# PADG_02761 – Hsp75-like protein in Paracoccidioides brasiliensis

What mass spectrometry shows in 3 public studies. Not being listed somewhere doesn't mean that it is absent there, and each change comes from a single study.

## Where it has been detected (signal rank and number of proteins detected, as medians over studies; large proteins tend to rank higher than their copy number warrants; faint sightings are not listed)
cultured cells; no. 93 of 1000 (2 studies, 88 to 98)
yeast cells; no. 180 of 1200 (1 study)

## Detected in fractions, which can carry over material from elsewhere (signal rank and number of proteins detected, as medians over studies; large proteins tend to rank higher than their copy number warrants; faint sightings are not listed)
cultured cells, extracellular vesicles; no. 150 of 660 (1 study)